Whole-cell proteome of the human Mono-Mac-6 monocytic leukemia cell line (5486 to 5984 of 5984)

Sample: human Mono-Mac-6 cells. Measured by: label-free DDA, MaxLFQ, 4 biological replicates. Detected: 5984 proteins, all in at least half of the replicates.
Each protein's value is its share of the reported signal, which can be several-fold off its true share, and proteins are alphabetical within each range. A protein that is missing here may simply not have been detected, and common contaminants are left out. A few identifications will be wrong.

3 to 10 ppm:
ABRAXAS1
ADAT2
AGO3
AIF1
ANAPC16
AP4E1
APOL2
ARL11
ASXL2
ATPAF2
B4GALT5
BAD
BCL2L12
BCL7B
BLTP2
BRD9
BRF1
C14orf119
CASP8AP2
CCNT2
CCNY
CD300LF
CENPS
CEP44
CEP76
CHML
CHST11
CINP
CLASRP
CLCN3
CLK2
CMPK2
CNOT8
COMTD1
COX16
CRIPT
DAPK1
DHRS1
DHRS9
DIAPH3
DNAAF2
DPH1
DPY19L1
DTL
DUS2
EPC1
ERI3
F5GX68
FAM117A
FBXO45
FIGNL1
FLVCR1
FUT8
GCSH
GDAP1
GDAP2
GSTT1
GTPBP8
GXYLT1
H7C417, CRAL-TRIO domain-containing protein
HELB
HEMK2
HERC5
IFRD2
IKBKE
IL10RB
INPP5A
IP6K1
ITFG1
ITM2B
KANSL1
KAT6A
KDM1B
KIF18B
KRT8
LIN54
LRRC8A
MAD2L1BP
MAGED1
MAP3K1
MAP3K2
MCUB
MEAK7
MEFV
METTL15
MIEF1
MMAB
MMADHC
MON1B
MRM2
MRPS18C
MSRB2
MUL1
MYO19
NACC2
NANP
NAT1
NCR3LG1
NECAP1
NFYA
NFYB
NHERF2
NOMO1
NSUN6
OTULINL
OXLD1
PACC1
PARP8
PARVB
PCYOX1L
PDK3
PEDS1
PEX6
PFKFB3
PHC3
PIGO
PKNOX1
PODXL2
PPCDC
PRDM10
PRICKLE1
PRL
PRR11
PTPRF
RAB23
RAB5IF
RAD51
RANGRF
RAP1GAP2
RBX1
RC3H1
RNF13
RNF130
RNF31
ROGDI
RPS4Y1
SCYL3
SEPSECS
SGSH
SIMC1
SIRT5
SLC35A1
SLC35E1
SNX9
SP2
SPR
SPRYD3
SPRYD7
ST7
STAP1
STRADA
SURF1
SYNGR1
TADA1
TAMM41
TAX1BP3
TENT2
TGFBRAP1
THEMIS2
TMC6
TMEM120A
TMEM14C
TMEM223
TMEM68
TNFAIP3
TOP3B
TPK1
TPRN
TRIM11
TSPAN14
USF2
USP20
VSIR
WDR13
YBEY
YPEL5
ZBTB17
ZBTB40
ZNF579
ZNRF2

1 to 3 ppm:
ABCB1
ABL2
ACAP1
ADAM15
ADD2
ADGRA2
ADNP2
ANAPC13
AP4B1
AP5M1
AP5S1
APOBEC3G
ARHGEF11
ARHGEF40
ASDURF
ATF6
ATG12
ATG4C
ATP11C
ATR
B4GAT1
BPGM
BRCA1
C15orf39
C18orf21
C1orf122
C1orf162
C1orf174
C2orf69
CAND2
CARD19
CCR2
CD109
CD14
CDC7
CDCA7
CDK5RAP1
CERS1
CHKA
CLDND1
COA5
COPRS
COQ8B
CRELD1
CRTC2
CSNK1G1
CYLD
CYP1B1
DAG1
DCAF5
DCP1B
DDX60L
DEPTOR
DESI2
DGLUCY
DGUOK
DHRS11
DNA2
DOK2
DPH2
DPH6
DROSHA
DTWD1
DXO
ECM1
EEF1AKMT1
EMC4
ENDOD1
ERCC6
ERICH1
ESCO2
EXOG
FAAH
FAM117B
FAM83H
FAM8A1
FBXO11
FBXO9
FCHO1
FCHSD2
FIRRM
FIZ1
FRMD8
FRRS1
GAN
GCAT
GCHFR
GEMIN7
GLT8D1
GLTP
GNG7
GPN3
GPR183
GPR89B/GPR89A
GPS2
GTPBP3
GTSE1
HCK
HENMT1
HIF1AN
HSP90AA4P
ICAM2
IFIT3
IL6R
ING3
INPP5K
INTS15
IPCEF1
IRF2
ITGAX
JAK3
JTB
KANSL2
KCNN4
KDM2B
KIT
KLHDC3
KRIT1
KYNU
L3HYPDH
LDLRAP1
LLGL1
LPGAT1
LPIN1
MACROD1
MAD2L2
MALT1
MAN1A1
MANEA
MAP1LC3B/MAP1LC3B2
MAP4K1
MARCHF6
MCL1
MED19
MED21
METTL5
MICALL1
MICALL2
MMACHC
MMP14
MND1
MPV17L2
MRPS33
MRTFA
MSL2
MSL3
MSMO1
MT-CYB
MT-ND5
MTERF3
MTERF4
MTFR2
MTHFSD
MTMR2
MTMR3
MVB12A
NDUFA11
NDUFAF6
NEK4
NEU3
NFATC3
NFIX
NLRP3
NME4
NOL12
NOL4L
NT5DC3
NT5E
OCLN
OGFRL1
OSGEPL1
OXNAD1
P2RX4
PACSIN3
PALS2
PAPOLG
PHF21A
PKMYT1
PLCB1
PLEKHF1
PPFIBP2
PPP1R9A
PPP2R2D
PRMT9
PRR3
PRRC2B
PTGS1
PUSL1
PXN
RAB22A
RAB43
RAB4B
RAI1
RANBP6
RASSF4
RASSF5
RBM23
RET
RFXANK
RICTOR
RIPK2
RMI2
RNPC3
RPAIN
RPL37
RPP21
RPS19BP1
SAC3D1
SCNM1
SCRN2
SDC2
SELENOT
SFT2D3
SGTB
SLC11A2
SLC12A6
SLC25A15
SLC25A46
SLC27A1
SLC27A3
SLC2A5
SLC31A1
SLC5A3
SLC9A6
SMAD5
SMCR8
SMIM11
SNX11
SOWAHD
ST6GALNAC4
STARD3NL
STK11IP
STK17B
STK32C
STX11
SV2A
SYNE2
SYNJ1
SYNJ2
SYTL4
TAF5L
TAOK2
TARS3
TBC1D10C
TCAF1
TEFM
TESC
TET2
TFE3
TFEB
TFPT
TGS1
THAP11
TJP2
TM2D3
TMBIM1
TMEM102
TMEM258
TMEM263
TMOD1
TNRC6C
TRPV2
TSC1
TSEN34
TSR2
TUBB3
UBE2F
UBN1
UPRT
USP1
USP12/USP46
WASHC3
WDR20
WDTC1
WWOX
XPA
YEATS2
YY2
ZBTB7B
ZBTB9
ZCCHC2
ZCCHC4
ZCCHC9
ZFTRAF1
ZFX/ZFY
ZFYVE26
ZHX2
ZHX3
ZKSCAN8
ZNF195
ZNF217
ZNF280D
ZNF430
ZNF48
ZNF511
ZNF691
ZNHIT3
ZYG11B
ZZZ3

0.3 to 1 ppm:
AMDHD2
ANKRD39
ASB6
CENPP
EDEM2
FBRSL1
FKBP7
LHPP
MED31
NME7
PALD1
R3HCC1L
RRAS
SLC7A2
SMG5
SPRY2
TADA2B
USP28
XRCC3
ZNF654